**Negative-ion lipid species in the canine cancer cell line Kinsey**

Kinsey is a canine tumour line from an established veterinary cancer cell line panel, grown in RPMI 1640 with fetal bovine serum. Its lipids were extracted with methyl-tert-butyl ether and analysed by reversed-phase LC-MS in negative ion mode. The data form part of a panel-wide survey of lipid composition aimed at predicting ferroptosis sensitivity.

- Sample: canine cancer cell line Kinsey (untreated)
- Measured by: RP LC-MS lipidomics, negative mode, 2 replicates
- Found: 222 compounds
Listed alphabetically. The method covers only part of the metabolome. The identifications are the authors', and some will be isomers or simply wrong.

| Compound | Found in |
| --- | --- |
| Arachidonic acid | 2/2 |
| CL 16:0_16:1_16:1_18:1 (tentative) | 2/2 |
| CL 16:0_16:1_18:1_18:1 | 2/2 |
| CL 16:1_16:1_16:1_18:1 (tentative) | 2/2 |
| CL 16:1_16:1_18:1_18:1 | 2/2 |
| CL 16:1_16:1_18:1_18:2 | 2/2 |
| CL 16:1_16:1_18:1_18:4 (tentative) | 2/2 |
| CL 16:1_16:1_18:1_20:4 (tentative) | 2/2 |
| CL 16:1_16:1_18:1_22:4 (tentative) | 2/2 |
| CL 16:1_18:1_18:1_18:1 | 2/2 |
| CL 16:1_18:1_18:1_18:2 | 2/2 |
| CL 16:1_18:1_18:2_18:2 | 2/2 |
| CL 18:1_18:1_18:1_18:1 | 2/2 |
| CL 18:1_18:1_18:1_18:2 | 2/2 |
| CL 18:1_18:1_18:2_18:2 | 2/2 |
| DHA | 2/2 |
| EPA | 2/2 |
| FA 16:1 | 2/2 |
| FA 18:1 | 2/2 |
| FA 18:2 | 2/2 |
| LPC 16:0 | 2/2 |
| LPC 16:1 | 2/2 |
| LPC 18:0 | 2/2 |
| LPC 18:1 | 2/2 |
| LPE 16:0 | 2/2 |
| LPE 16:1 | 2/2 |
| LPE 18:0 | 2/2 |
| LPE 18:1 | 2/2 |
| LPE 20:4 | 2/2 |
| LPE 22:4 | 2/2 |
| LPE 22:5 | 1/2 |
| LPE O-18:1 | 2/2 |
| LPE P-16:0 | 2/2 |
| LPE P-20:0 | 2/2 |
| LPG 18:1 | 2/2 |
| LPI 18:0 | 2/2 |
| LPI 18:1 | 2/2 |
| LPI 20:4 | 2/2 |
| LPS 18:1 | 2/2 |
| Palmitic acid | 2/2 |
| PC 14:0_16:1 | 2/2 |
| PC 14:1_20:4 | 2/2 |
| PC 15:0_16:0 | 2/2 |
| PC 15:0_16:1 | 2/2 |
| PC 15:1_16:1 | 2/2 |
| PC 15:1_18:2 | 2/2 |
| PC 16:0_16:1 | 2/2 |
| PC 16:0_17:1 | 2/2 |
| PC 16:0_18:0 | 2/2 |
| PC 16:0_18:1 | 2/2 |
| PC 16:0_18:3 | 2/2 |
| PC 16:0_20:0 | 2/2 |
| PC 16:0_20:3 | 2/2 |
| PC 16:0_20:4 | 2/2 |
| PC 16:0_20:5 | 2/2 |
| PC 16:0_22:1 | 2/2 |
| PC 16:0_22:6 | 2/2 |
| PC 16:0_24:1 | 1/2 |
| PC 16:1_16:1 | 2/2 |
| PC 16:1_17:1 | 2/2 |
| PC 16:1_18:1 | 2/2 |
| PC 16:1_18:2 | 2/2 |
| PC 16:1_18:3 | 2/2 |
| PC 16:1_20:4 | 2/2 |
| PC 16:1_20:5 | 2/2 |
| PC 16:1_22:6 | 2/2 |
| PC 17:0_18:0 | 2/2 |
| PC 17:1_18:1 | 2/2 |
| PC 17:1_20:2 | 2/2 |
| PC 17:1_20:4 | 2/2 |
| PC 18:0_18:1 | 2/2 |
| PC 18:0_18:4 | 2/2 |
| PC 18:0_20:4 | 2/2 |
| PC 18:0_20:5 | 2/2 |
| PC 18:0_22:4 | 2/2 |
| PC 18:0_22:5 | 2/2 |
| PC 18:0_22:6 | 2/2 |
| PC 18:1_18:1 | 2/2 |
| PC 18:1_18:2 | 2/2 |
| PC 18:1_19:0 | 2/2 |
| PC 18:1_19:1 | 2/2 |
| PC 18:1_20:1 | 2/2 |
| PC 18:1_20:2 | 2/2 |
| PC 18:1_20:4 | 2/2 |
| PC 18:1_20:5 | 2/2 |
| PC 18:1_22:1 | 2/2 |
| PC 18:1_22:4 | 2/2 |
| PC 18:1_22:5 | 2/2 |
| PC 18:1_22:6 | 2/2 |
| PC 18:1_24:0 | 2/2 |
| PC 18:1_24:1 | 2/2 |
| PC 20:3_20:4 | 2/2 |
| PC O-16:0/16:1 | 2/2 |
| PC O-16:0/20:4 | 2/2 |
| PC O-16:1/18:1 | 2/2 |
| PC O-18:0/20:4 | 2/2 |
| PC O-18:0/22:4 | 1/2 |
| PC O-18:1/16:0 | 2/2 |
| PC O-18:1/16:1 | 2/2 |
| PC O-18:1/20:4 | 2/2 |
| PC P-16:0/20:4 | 2/2 |
| PC P-16:1/18:1 | 2/2 |
| PC P-16:1/20:4 | 2/2 |
| PC P-16:1/22:4 | 2/2 |
| PC P-18:1/20:4 | 2/2 |
| PE 14:0_20:4 | 2/2 |
| PE 16:0_16:1 | 2/2 |
| PE 16:0_17:1 | 2/2 |
| PE 16:0_18:1 | 2/2 |
| PE 16:0_18:3 | 2/2 |
| PE 16:0_20:3 | 2/2 |
| PE 16:0_20:4 | 2/2 |
| PE 16:0_20:5 | 2/2 |
| PE 16:0_22:6 | 2/2 |
| PE 16:1_16:1 | 2/2 |
| PE 16:1_17:1 | 2/2 |
| PE 16:1_18:1 | 2/2 |
| PE 16:1_18:2 | 2/2 |
| PE 16:1_20:3 | 2/2 |
| PE 16:1_20:4 | 2/2 |
| PE 16:1_20:5 | 2/2 |
| PE 16:1_22:6 | 2/2 |
| PE 17:0_18:0 | 2/2 |
| PE 17:0_20:4 | 2/2 |
| PE 17:1_18:1 | 2/2 |
| PE 18:0_18:1 | 2/2 |
| PE 18:0_18:2 | 2/2 |
| PE 18:0_20:1 | 2/2 |
| PE 18:0_20:4 | 2/2 |
| PE 18:0_20:5 | 2/2 |
| PE 18:0_22:5 | 2/2 |
| PE 18:0_22:6 | 2/2 |
| PE 18:0_24:4 | 2/2 |
| PE 18:1/18:1 | 2/2 |
| PE 18:1_18:2 | 2/2 |
| PE 18:1_19:0 | 2/2 |
| PE 18:1_20:1 | 2/2 |
| PE 18:1_20:4 | 2/2 |
| PE 18:1_20:5 | 2/2 |
| PE 18:1_22:6 | 2/2 |
| PE 20:0_20:4 | 2/2 |
| PE O-16:0/18:1 | 2/2 |
| PE O-16:0/20:2 | 2/2 |
| PE O-16:1/16:1 | 2/2 |
| PE O-16:1/18:1 | 2/2 |
| PE O-18:1/18:1 | 2/2 |
| PE O-18:1/22:4 | 2/2 |
| PE P-16:0/17:1 | 2/2 |
| PE P-16:0/20:4 | 2/2 |
| PE P-16:0/20:5 | 2/2 |
| PE P-16:0/22:4 | 2/2 |
| PE P-16:1/20:4 | 2/2 |
| PE P-18:0/17:0 | 2/2 |
| PE P-18:0/17:1 | 2/2 |
| PE P-18:0/19:1 | 2/2 |
| PE P-18:0/20:4 | 2/2 |
| PE P-18:0/20:5 | 2/2 |
| PE P-18:0/22:5 | 2/2 |
| PE P-18:1/16:1 | 2/2 |
| PE P-18:1/18:1 | 2/2 |
| PE P-18:1/18:2 | 2/2 |
| PE P-18:1/20:2 | 2/2 |
| PE P-18:1/20:4 | 2/2 |
| PE P-18:1/20:5 | 2/2 |
| PE P-18:1/22:4 | 2/2 |
| PE P-18:1/22:5 | 2/2 |
| PE P-18:1/22:6 | 2/2 |
| PE P-20:0/20:4 | 2/2 |
| PE P-20:0/22:6 | 2/2 |
| PE P-22:1/20:4 | 2/2 |
| PG 15:0_18:1 | 2/2 |
| PG 16:1_22:6 | 2/2 |
| PG 17:0_18:1 | 2/2 |
| PG 18:1/18:1 | 2/2 |
| PG 22:6_22:6 | 2/2 |
| PI 14:1_16:0 | 2/2 |
| PI 14:1_18:0 | 2/2 |
| PI 16:0_18:1 | 2/2 |
| PI 16:0_20:4 | 2/2 |
| PI 16:0_22:6 | 2/2 |
| PI 16:0_24:4 | 2/2 |
| PI 16:1_16:1 | 2/2 |
| PI 16:1_18:1 | 2/2 |
| PI 16:1_20:4 | 2/2 |
| PI 17:0_18:0 | 2/2 |
| PI 17:0_20:4 | 2/2 |
| PI 18:0_18:1 | 2/2 |
| PI 18:0_18:2 | 2/2 |
| PI 18:0_20:4 | 2/2 |
| PI 18:0_22:4 | 2/2 |
| PI 18:0_22:6 | 2/2 |
| PI 18:1_18:1 | 2/2 |
| PI 18:1_20:4 | 2/2 |
| PI 18:1_22:5 | 2/2 |
| PI 18:1_22:6 | 2/2 |
| PS 16:0_16:1 | 2/2 |
| PS 16:0_20:3 | 2/2 |
| PS 16:0_20:4 | 2/2 |
| PS 16:1_17:0 | 2/2 |
| PS 16:1_18:1 | 2/2 |
| PS 17:1_18:0 | 2/2 |
| PS 18:0_18:1 | 2/2 |
| PS 18:0_20:1 | 2/2 |
| PS 18:0_20:2 | 2/2 |
| PS 18:0_20:3 | 2/2 |
| PS 18:1_18:1 | 2/2 |
| PS 18:1_18:2 | 2/2 |
| PS 18:1_18:4 | 2/2 |
| PS 18:1_19:1 | 2/2 |
| PS 18:1_20:4 | 2/2 |
| PS 18:2_20:3 | 2/2 |
| PS 19:1_20:4 (tentative) | 2/2 |
| PS 20:3_20:3 | 2/2 |
| PS 20:3_20:4 | 2/2 |
| PS 20:3_22:6 | 2/2 |
| PS O-18:1_16:1 | 2/2 |
| PS O-18:1_18:1 | 2/2 |
| PS O-18:1_20:4 | 2/2 |
| PS P-18:1_16:1 | 2/2 |
| PS P-18:1_18:1 | 2/2 |
| PS P-18:1_20:4 | 2/2 |
| Stearic acid | 2/2 |

Free arachidonic acid, DHA and EPA are detected, along with cardiolipins that are mostly built from 16:1 and 18:1 chains.